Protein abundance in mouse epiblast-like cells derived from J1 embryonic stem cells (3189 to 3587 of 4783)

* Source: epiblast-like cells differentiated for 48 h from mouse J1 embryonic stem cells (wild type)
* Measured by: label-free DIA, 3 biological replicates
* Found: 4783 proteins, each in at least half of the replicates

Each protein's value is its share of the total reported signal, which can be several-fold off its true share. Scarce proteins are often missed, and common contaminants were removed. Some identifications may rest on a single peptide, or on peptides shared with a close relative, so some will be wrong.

{"gene": "Llgl2", "abundance (ppm)": 21}
{"gene": "Q80X32", "abundance (ppm)": 21}
{"gene": "Hexa", "abundance (ppm)": 21}
{"gene": "Rhot1", "abundance (ppm)": 21}
{"gene": "Sec24d", "abundance (ppm)": 21}
{"gene": "Cdc23", "abundance (ppm)": 21}
{"gene": "Sh3bgrl3", "abundance (ppm)": 21}
{"gene": "Rab21", "abundance (ppm)": 21}
{"gene": "Ndufa9", "abundance (ppm)": 21}
{"gene": "Trmt11", "abundance (ppm)": 21}
{"gene": "Qrsl1", "abundance (ppm)": 21}
{"gene": "Ncln", "abundance (ppm)": 21}
{"gene": "Mrpl30", "abundance (ppm)": 21}
{"gene": "Ctc1", "abundance (ppm)": 21}
{"gene": "Abcg2", "abundance (ppm)": 21}
{"gene": "Pdpk1", "abundance (ppm)": 21}
{"gene": "Cog6", "abundance (ppm)": 21}
{"gene": "Wapl", "abundance (ppm)": 21}
{"gene": "Arfip1", "abundance (ppm)": 21}
{"gene": "Asl", "abundance (ppm)": 21}
{"gene": "Gng5", "abundance (ppm)": 21}
{"gene": "Hs1bp3", "abundance (ppm)": 21}
{"gene": "Acbd6", "abundance (ppm)": 21}
{"gene": "Pnpla6", "abundance (ppm)": 21}
{"gene": "Mipep", "abundance (ppm)": 21}
{"gene": "S100pbp", "abundance (ppm)": 21}
{"gene": "Dip2b", "abundance (ppm)": 21}
{"gene": "Gtf3c3", "abundance (ppm)": 21}
{"gene": "Hexb", "abundance (ppm)": 21}
{"gene": "Med25", "abundance (ppm)": 21}
{"gene": "Tcea3", "abundance (ppm)": 21}
{"gene": "Custos", "abundance (ppm)": 21}
{"gene": "Mettl16", "abundance (ppm)": 21}
{"gene": "Bckdhb", "abundance (ppm)": 21}
{"gene": "Babam2", "abundance (ppm)": 21}
{"gene": "Smad4", "abundance (ppm)": 21}
{"gene": "Ubl5", "abundance (ppm)": 21}
{"gene": "Triap1", "abundance (ppm)": 21}
{"gene": "Zfp217", "abundance (ppm)": 21}
{"gene": "Grk6", "abundance (ppm)": 21}
{"gene": "Ogt", "abundance (ppm)": 21}
{"gene": "Poglut1", "abundance (ppm)": 21}
{"gene": "Myo1c", "abundance (ppm)": 21}
{"gene": "Rpp25l", "abundance (ppm)": 21}
{"gene": "Ndufa11", "abundance (ppm)": 21}
{"gene": "Mrpl4", "abundance (ppm)": 21}
{"gene": "Rab14", "abundance (ppm)": 21}
{"gene": "Ppp6c", "abundance (ppm)": 21}
{"gene": "Ddrgk1", "abundance (ppm)": 21}
{"gene": "Dusp12", "abundance (ppm)": 21}
{"gene": "Clpb", "abundance (ppm)": 21}
{"gene": "Ndufa1", "abundance (ppm)": 21}
{"gene": "Mia2", "abundance (ppm)": 21}
{"gene": "Sympk", "abundance (ppm)": 21}
{"gene": "Mccc1", "abundance (ppm)": 21}
{"gene": "Sptlc1", "abundance (ppm)": 21}
{"gene": "Zfpl1", "abundance (ppm)": 21}
{"gene": "Purb", "abundance (ppm)": 21}
{"gene": "Tent4b", "abundance (ppm)": 21}
{"gene": "Knop1", "abundance (ppm)": 21}
{"gene": "Jarid2", "abundance (ppm)": 21}
{"gene": "Gpatch4", "abundance (ppm)": 21}
{"gene": "Ythdf1", "abundance (ppm)": 21}
{"gene": "Spice1", "abundance (ppm)": 20}
{"gene": "Bles03", "abundance (ppm)": 20}
{"gene": "Hnrnph3", "abundance (ppm)": 20}
{"gene": "Arhgef1", "abundance (ppm)": 20}
{"gene": "Gpc4", "abundance (ppm)": 20}
{"gene": "Cwf19l2", "abundance (ppm)": 20}
{"gene": "Ino80e", "abundance (ppm)": 20}
{"gene": "Ppm1a", "abundance (ppm)": 20}
{"gene": "Gnpat", "abundance (ppm)": 20}
{"gene": "Txlng", "abundance (ppm)": 20}
{"gene": "Vps4a", "abundance (ppm)": 20}
{"gene": "Wnk1", "abundance (ppm)": 20}
{"gene": "Tfcp2", "abundance (ppm)": 20}
{"gene": "Orc2", "abundance (ppm)": 20}
{"gene": "Cenph", "abundance (ppm)": 20}
{"gene": "Dpm1", "abundance (ppm)": 20}
{"gene": "As3mt", "abundance (ppm)": 20}
{"gene": "Ptpn2", "abundance (ppm)": 20}
{"gene": "Pelo", "abundance (ppm)": 20}
{"gene": "Pomp", "abundance (ppm)": 20}
{"gene": "Sh3glb1", "abundance (ppm)": 20}
{"gene": "Crlf3", "abundance (ppm)": 20}
{"gene": "Birc5", "abundance (ppm)": 20}
{"gene": "Naa30", "abundance (ppm)": 20}
{"gene": "Ctsz", "abundance (ppm)": 20}
{"gene": "Tmed7", "abundance (ppm)": 20}
{"gene": "Ncstn", "abundance (ppm)": 20}
{"gene": "Dsn1", "abundance (ppm)": 20}
{"gene": "Cd9", "abundance (ppm)": 20}
{"gene": "Dhcr7", "abundance (ppm)": 20}
{"gene": "Psmd10", "abundance (ppm)": 20}
{"gene": "Zc3hav1", "abundance (ppm)": 20}
{"gene": "Gfpt2", "abundance (ppm)": 20}
{"gene": "Zbtb8os", "abundance (ppm)": 20}
{"gene": "Pnisr", "abundance (ppm)": 20}
{"gene": "Stmn2", "abundance (ppm)": 20}
{"gene": "Znf326", "abundance (ppm)": 20}
{"gene": "Ecsit", "abundance (ppm)": 20}
{"gene": "Cox7a2l", "abundance (ppm)": 20}
{"gene": "Hccs", "abundance (ppm)": 20}
{"gene": "Nop9", "abundance (ppm)": 20}
{"gene": "Mpp1", "abundance (ppm)": 20}
{"gene": "QNG1", "abundance (ppm)": 20}
{"gene": "Elovl5", "abundance (ppm)": 20}
{"gene": "Cryzl1", "abundance (ppm)": 20}
{"gene": "Iqcb1", "abundance (ppm)": 20}
{"gene": "Ddhd2", "abundance (ppm)": 20}
{"gene": "Abcf3", "abundance (ppm)": 20}
{"gene": "Or4k41", "abundance (ppm)": 20}
{"gene": "Ap3s2", "abundance (ppm)": 20}
{"gene": "Ptpn11", "abundance (ppm)": 20}
{"gene": "Mrpl37", "abundance (ppm)": 20}
{"gene": "Tiprl", "abundance (ppm)": 20}
{"gene": "Aspscr1", "abundance (ppm)": 20}
{"gene": "Ube2d1", "abundance (ppm)": 20}
{"gene": "Znf280c", "abundance (ppm)": 20}
{"gene": "Taf6", "abundance (ppm)": 20}
{"gene": "Nmt2", "abundance (ppm)": 20}
{"gene": "Pmpcb", "abundance (ppm)": 20}
{"gene": "Fam118a", "abundance (ppm)": 20}
{"gene": "Mllt10", "abundance (ppm)": 20}
{"gene": "Mcrip1", "abundance (ppm)": 20}
{"gene": "Ell", "abundance (ppm)": 20}
{"gene": "Dhrs1", "abundance (ppm)": 20}
{"gene": "Fntb", "abundance (ppm)": 20}
{"gene": "Crebbp", "abundance (ppm)": 20}
{"gene": "Mov10", "abundance (ppm)": 20}
{"gene": "Atp13a1", "abundance (ppm)": 20}
{"gene": "Akr1c20", "abundance (ppm)": 20}
{"gene": "Fahd1", "abundance (ppm)": 20}
{"gene": "Akr1b8", "abundance (ppm)": 20}
{"gene": "Polr3k", "abundance (ppm)": 20}
{"gene": "Niban2", "abundance (ppm)": 19}
{"gene": "Tdrd12", "abundance (ppm)": 19}
{"gene": "Sptbn2", "abundance (ppm)": 19}
{"gene": "Ndufs6", "abundance (ppm)": 19}
{"gene": "Gatd1", "abundance (ppm)": 19}
{"gene": "Fkbp15", "abundance (ppm)": 19}
{"gene": "Chchd3", "abundance (ppm)": 19}
{"gene": "Sdf2", "abundance (ppm)": 19}
{"gene": "Strbp", "abundance (ppm)": 19}
{"gene": "Dcun1d1", "abundance (ppm)": 19}
{"gene": "Gabpb2", "abundance (ppm)": 19}
{"gene": "Scyl2", "abundance (ppm)": 19}
{"gene": "Gna13", "abundance (ppm)": 19}
{"gene": "Inip", "abundance (ppm)": 19}
{"gene": "Bst2", "abundance (ppm)": 19}
{"gene": "Cbr4", "abundance (ppm)": 19}
{"gene": "Bub1b", "abundance (ppm)": 19}
{"gene": "Utp23", "abundance (ppm)": 19}
{"gene": "Kdm2b", "abundance (ppm)": 19}
{"gene": "Trappc5", "abundance (ppm)": 19}
{"gene": "Mien1", "abundance (ppm)": 19}
{"gene": "Cep85", "abundance (ppm)": 19}
{"gene": "Rbm38", "abundance (ppm)": 19}
{"gene": "Akirin2", "abundance (ppm)": 19}
{"gene": "Ddx55", "abundance (ppm)": 19}
{"gene": "Hgs", "abundance (ppm)": 19}
{"gene": "Plod2", "abundance (ppm)": 19}
{"gene": "Mrps9", "abundance (ppm)": 19}
{"gene": "Ndrg2", "abundance (ppm)": 19}
{"gene": "Agfg2", "abundance (ppm)": 19}
{"gene": "Kctd5", "abundance (ppm)": 19}
{"gene": "Fhip2a", "abundance (ppm)": 19}
{"gene": "Q9CWU4", "abundance (ppm)": 19}
{"gene": "Oxnad1", "abundance (ppm)": 19}
{"gene": "Gpa33", "abundance (ppm)": 19}
{"gene": "Ppp1r1a", "abundance (ppm)": 19}
{"gene": "Smad2", "abundance (ppm)": 19}
{"gene": "Golga4", "abundance (ppm)": 19}
{"gene": "Gtf2h2", "abundance (ppm)": 19}
{"gene": "Tanc1", "abundance (ppm)": 19}
{"gene": "Lmna", "abundance (ppm)": 19}
{"gene": "Snap29", "abundance (ppm)": 19}
{"gene": "Cars2", "abundance (ppm)": 19}
{"gene": "Inppl1", "abundance (ppm)": 19}
{"gene": "Ero1a", "abundance (ppm)": 19}
{"gene": "Fdft1", "abundance (ppm)": 19}
{"gene": "Ldb1", "abundance (ppm)": 19}
{"gene": "Atad2", "abundance (ppm)": 19}
{"gene": "Mob4", "abundance (ppm)": 19}
{"gene": "Atp6v1c1", "abundance (ppm)": 19}
{"gene": "Prrc1", "abundance (ppm)": 19}
{"gene": "Mark3", "abundance (ppm)": 19}
{"gene": "Ube3c", "abundance (ppm)": 19}
{"gene": "FAM120A", "abundance (ppm)": 19}
{"gene": "Cdc26", "abundance (ppm)": 19}
{"gene": "Iscu", "abundance (ppm)": 19}
{"gene": "Gns", "abundance (ppm)": 19}
{"gene": "Nsd2", "abundance (ppm)": 19}
{"gene": "Nufip1", "abundance (ppm)": 19}
{"gene": "Ncbp3", "abundance (ppm)": 19}
{"gene": "Emc4", "abundance (ppm)": 19}
{"gene": "Cdca3", "abundance (ppm)": 19}
{"gene": "Aven", "abundance (ppm)": 19}
{"gene": "Nt5c2", "abundance (ppm)": 19}
{"gene": "Stt3a", "abundance (ppm)": 19}
{"gene": "Tbcc", "abundance (ppm)": 19}
{"gene": "Asrgl1", "abundance (ppm)": 19}
{"gene": "Yju2", "abundance (ppm)": 19}
{"gene": "Alyreffm8", "abundance (ppm)": 19}
{"gene": "Efhd2", "abundance (ppm)": 19}
{"gene": "Dhx16", "abundance (ppm)": 19}
{"gene": "Tfap2c", "abundance (ppm)": 19}
{"gene": "Taf10", "abundance (ppm)": 19}
{"gene": "Bet1l", "abundance (ppm)": 19}
{"gene": "Dnajb12", "abundance (ppm)": 19}
{"gene": "Naa16", "abundance (ppm)": 19}
{"gene": "Tollip", "abundance (ppm)": 19}
{"gene": "Wipf2", "abundance (ppm)": 19}
{"gene": "Crabp2", "abundance (ppm)": 19}
{"gene": "Pkn1", "abundance (ppm)": 19}
{"gene": "Hpdl", "abundance (ppm)": 19}
{"gene": "Ccdc59", "abundance (ppm)": 19}
{"gene": "Polr3a", "abundance (ppm)": 18}
{"gene": "Ccnt1", "abundance (ppm)": 18}
{"gene": "Slc12a2", "abundance (ppm)": 18}
{"gene": "Capn2", "abundance (ppm)": 18}
{"gene": "Mga", "abundance (ppm)": 18}
{"gene": "Polr2m", "abundance (ppm)": 18}
{"gene": "Phip", "abundance (ppm)": 18}
{"gene": "Mpdu1", "abundance (ppm)": 18}
{"gene": "Pard6b", "abundance (ppm)": 18}
{"gene": "Raf1", "abundance (ppm)": 18}
{"gene": "Sp1", "abundance (ppm)": 18}
{"gene": "Peg3", "abundance (ppm)": 18}
{"gene": "Rpl37", "abundance (ppm)": 18}
{"gene": "Lemd3", "abundance (ppm)": 18}
{"gene": "Kif20a", "abundance (ppm)": 18}
{"gene": "Acbd3", "abundance (ppm)": 18}
{"gene": "Actr10", "abundance (ppm)": 18}
{"gene": "Ipo11", "abundance (ppm)": 18}
{"gene": "Rbp1", "abundance (ppm)": 18}
{"gene": "Nbas", "abundance (ppm)": 18}
{"gene": "Mcfd2", "abundance (ppm)": 18}
{"gene": "Ppil4", "abundance (ppm)": 18}
{"gene": "Steep1", "abundance (ppm)": 18}
{"gene": "Arhgap31", "abundance (ppm)": 18}
{"gene": "Chrac1", "abundance (ppm)": 18}
{"gene": "Nav2", "abundance (ppm)": 18}
{"gene": "Brd1", "abundance (ppm)": 18}
{"gene": "Cd81", "abundance (ppm)": 18}
{"gene": "Pcf11", "abundance (ppm)": 18}
{"gene": "Mastl", "abundance (ppm)": 18}
{"gene": "Ptpn1", "abundance (ppm)": 18}
{"gene": "Cotl1", "abundance (ppm)": 18}
{"gene": "Brpf1", "abundance (ppm)": 18}
{"gene": "Nfrkb", "abundance (ppm)": 18}
{"gene": "Psmc3ip", "abundance (ppm)": 18}
{"gene": "Bag1", "abundance (ppm)": 18}
{"gene": "Fdxr", "abundance (ppm)": 18}
{"gene": "Tinf2", "abundance (ppm)": 18}
{"gene": "Klc2", "abundance (ppm)": 18}
{"gene": "Fhl1", "abundance (ppm)": 18}
{"gene": "Tyw3", "abundance (ppm)": 18}
{"gene": "Nabp1", "abundance (ppm)": 18}
{"gene": "Cttnbp2nl", "abundance (ppm)": 18}
{"gene": "Knstrn", "abundance (ppm)": 18}
{"gene": "Tst", "abundance (ppm)": 18}
{"gene": "Trmt10a", "abundance (ppm)": 18}
{"gene": "Kdm2a", "abundance (ppm)": 18}
{"gene": "Smc5", "abundance (ppm)": 18}
{"gene": "Arih1", "abundance (ppm)": 18}
{"gene": "Pc", "abundance (ppm)": 18}
{"gene": "Prpf40b", "abundance (ppm)": 18}
{"gene": "Kifbp", "abundance (ppm)": 18}
{"gene": "Urb1", "abundance (ppm)": 18}
{"gene": "Tbl2", "abundance (ppm)": 18}
{"gene": "Suds3", "abundance (ppm)": 18}
{"gene": "Rnf31", "abundance (ppm)": 18}
{"gene": "Sp2", "abundance (ppm)": 18}
{"gene": "Spats2", "abundance (ppm)": 18}
{"gene": "Hibch", "abundance (ppm)": 18}
{"gene": "Naa25", "abundance (ppm)": 18}
{"gene": "Slfn9", "abundance (ppm)": 18}
{"gene": "Timm21", "abundance (ppm)": 18}
{"gene": "Fah", "abundance (ppm)": 18}
{"gene": "Hp1bp3", "abundance (ppm)": 18}
{"gene": "Rnf7", "abundance (ppm)": 18}
{"gene": "Cetn3", "abundance (ppm)": 18}
{"gene": "Smg7", "abundance (ppm)": 18}
{"gene": "Xpo7", "abundance (ppm)": 18}
{"gene": "Samd4b", "abundance (ppm)": 18}
{"gene": "Cdk5", "abundance (ppm)": 17}
{"gene": "Smn1", "abundance (ppm)": 17}
{"gene": "Usb1", "abundance (ppm)": 17}
{"gene": "Mtr", "abundance (ppm)": 17}
{"gene": "Ufl1", "abundance (ppm)": 17}
{"gene": "Cox17", "abundance (ppm)": 17}
{"gene": "Golm1", "abundance (ppm)": 17}
{"gene": "Ddah2", "abundance (ppm)": 17}
{"gene": "Wwp2", "abundance (ppm)": 17}
{"gene": "Dda1", "abundance (ppm)": 17}
{"gene": "Dpcd", "abundance (ppm)": 17}
{"gene": "Rbms2", "abundance (ppm)": 17}
{"gene": "Ncor2", "abundance (ppm)": 17}
{"gene": "Wdr70", "abundance (ppm)": 17}
{"gene": "Cald1", "abundance (ppm)": 17}
{"gene": "Vps50", "abundance (ppm)": 17}
{"gene": "Ilk", "abundance (ppm)": 17}
{"gene": "Pcyt1a", "abundance (ppm)": 17}
{"gene": "Ss18", "abundance (ppm)": 17}
{"gene": "Xrcc4", "abundance (ppm)": 17}
{"gene": "Eif2b2", "abundance (ppm)": 17}
{"gene": "Me1", "abundance (ppm)": 17}
{"gene": "Rcor1", "abundance (ppm)": 17}
{"gene": "Trip13", "abundance (ppm)": 17}
{"gene": "Lxn", "abundance (ppm)": 17}
{"gene": "L2hgdh", "abundance (ppm)": 17}
{"gene": "Spast", "abundance (ppm)": 17}
{"gene": "Isca2", "abundance (ppm)": 17}
{"gene": "Sgf29", "abundance (ppm)": 17}
{"gene": "Tamm41", "abundance (ppm)": 17}
{"gene": "Rps6ka6", "abundance (ppm)": 17}
{"gene": "Wwc2", "abundance (ppm)": 17}
{"gene": "Med30", "abundance (ppm)": 17}
{"gene": "Mrpl46", "abundance (ppm)": 17}
{"gene": "Tk1", "abundance (ppm)": 17}
{"gene": "Slc20a2", "abundance (ppm)": 17}
{"gene": "Alg13", "abundance (ppm)": 17}
{"gene": "Ints7", "abundance (ppm)": 17}
{"gene": "Poglut2", "abundance (ppm)": 17}
{"gene": "Nt5dc2", "abundance (ppm)": 17}
{"gene": "Unc119b", "abundance (ppm)": 17}
{"gene": "Ppp1r9b", "abundance (ppm)": 17}
{"gene": "Ssu72", "abundance (ppm)": 17}
{"gene": "Dhx35", "abundance (ppm)": 17}
{"gene": "Cul4a", "abundance (ppm)": 17}
{"gene": "Aurka", "abundance (ppm)": 17}
{"gene": "Abi1", "abundance (ppm)": 17}
{"gene": "Dhtkd1", "abundance (ppm)": 17}
{"gene": "Pkn2", "abundance (ppm)": 17}
{"gene": "Brd8", "abundance (ppm)": 17}
{"gene": "Eef2k", "abundance (ppm)": 17}
{"gene": "Nsmce4a", "abundance (ppm)": 17}
{"gene": "Samd1", "abundance (ppm)": 17}
{"gene": "Hibadh", "abundance (ppm)": 17}
{"gene": "Ube2e1", "abundance (ppm)": 17}
{"gene": "Ccdc22", "abundance (ppm)": 17}
{"gene": "Snap47", "abundance (ppm)": 17}
{"gene": "Kcmf1", "abundance (ppm)": 17}
{"gene": "Gsk3a", "abundance (ppm)": 17}
{"gene": "Sap130", "abundance (ppm)": 17}
{"gene": "Cmc2", "abundance (ppm)": 17}
{"gene": "Msh3", "abundance (ppm)": 17}
{"gene": "Gbf1", "abundance (ppm)": 17}
{"gene": "Taok3", "abundance (ppm)": 17}
{"gene": "Myg1", "abundance (ppm)": 17}
{"gene": "Tor1aip1", "abundance (ppm)": 17}
{"gene": "Znf516", "abundance (ppm)": 17}
{"gene": "Gnai3", "abundance (ppm)": 17}
{"gene": "Aurkaip1", "abundance (ppm)": 17}
{"gene": "Syf2", "abundance (ppm)": 17}
{"gene": "Ddx31", "abundance (ppm)": 17}
{"gene": "Firrm", "abundance (ppm)": 17}
{"gene": "Mindy1", "abundance (ppm)": 17}
{"gene": "Adnp2", "abundance (ppm)": 17}
{"gene": "Kit", "abundance (ppm)": 17}
{"gene": "Carmil1", "abundance (ppm)": 17}
{"gene": "Ep300", "abundance (ppm)": 16}
{"gene": "Haus6", "abundance (ppm)": 16}
{"gene": "H2-K1/H2-D1", "abundance (ppm)": 16}
{"gene": "Sumf2", "abundance (ppm)": 16}
{"gene": "Micos13", "abundance (ppm)": 16}
{"gene": "Ndufb7", "abundance (ppm)": 16}
{"gene": "Sqle", "abundance (ppm)": 16}
{"gene": "Setd2", "abundance (ppm)": 16}
{"gene": "N4bp2", "abundance (ppm)": 16}
{"gene": "Tax1bp3", "abundance (ppm)": 16}
{"gene": "Tmem33", "abundance (ppm)": 16}
{"gene": "Znf106", "abundance (ppm)": 16}
{"gene": "Mettl13", "abundance (ppm)": 16}
{"gene": "Git1", "abundance (ppm)": 16}
{"gene": "Nhlrc2", "abundance (ppm)": 16}
{"gene": "Casp7", "abundance (ppm)": 16}
{"gene": "Ing4", "abundance (ppm)": 16}
{"gene": "Tusc3", "abundance (ppm)": 16}
{"gene": "Tubgcp3", "abundance (ppm)": 16}
{"gene": "Epb41", "abundance (ppm)": 16}
{"gene": "Chtf8", "abundance (ppm)": 16}
{"gene": "Amdhd2", "abundance (ppm)": 16}
{"gene": "Gmeb2", "abundance (ppm)": 16}
{"gene": "Ppm1f", "abundance (ppm)": 16}
{"gene": "Fbxo30", "abundance (ppm)": 16}
{"gene": "Vcpip1", "abundance (ppm)": 16}
{"gene": "Pip4k2a", "abundance (ppm)": 16}
{"gene": "Flii", "abundance (ppm)": 16}
{"gene": "Fam114a2", "abundance (ppm)": 16}
{"gene": "Rad9a", "abundance (ppm)": 16}
{"gene": "Shroom3", "abundance (ppm)": 16}
{"gene": "Pms1", "abundance (ppm)": 16}
{"gene": "Ankrd28", "abundance (ppm)": 16}
{"gene": "Slc25a11", "abundance (ppm)": 16}
{"gene": "Rhog", "abundance (ppm)": 16}
{"gene": "Polr3b", "abundance (ppm)": 16}
{"gene": "Wasl", "abundance (ppm)": 16}